**Selected metabolites in purified Plasmodium falciparum 3D7 trophozoite-infected human red blood cells**

Trophozoite-stage Plasmodium falciparum 3D7 parasites, still inside human red blood cells, were magnetically separated from uninfected cells. After a short recovery they were kept in culture without drug for 2.5 hours as the untreated reference for a drug-treatment experiment. Metabolites were extracted in cold methanol and measured by ion-pairing reversed-phase LC-MS in negative mode against a panel of reference compounds.

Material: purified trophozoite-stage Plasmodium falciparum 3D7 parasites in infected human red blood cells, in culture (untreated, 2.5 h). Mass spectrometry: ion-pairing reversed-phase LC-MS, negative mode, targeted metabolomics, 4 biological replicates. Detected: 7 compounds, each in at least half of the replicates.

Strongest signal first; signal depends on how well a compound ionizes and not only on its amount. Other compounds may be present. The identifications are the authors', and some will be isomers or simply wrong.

  Malic acid
  3-Phosphoglyceric acid
  UTP
  dGDP or ADP
  N-Carbamoylaspartic acid
  UDP-glucuronic acid
  Val-Asp-Pro-Val-Asn-Phe

The compounds listed mix central carbon metabolites (malate, 3-phosphoglycerate), nucleotides and the pyrimidine-synthesis intermediate N-carbamoylaspartate. The peptide Val-Asp-Pro-Val-Asn-Phe matches a stretch of human hemoglobin alpha chain and probably comes from the parasite's digestion of host hemoglobin. Because the material is infected red cells, host metabolites contribute alongside parasite ones. Signal intensity also depends on each compound's ionization, so the ranking is not a direct comparison of amounts.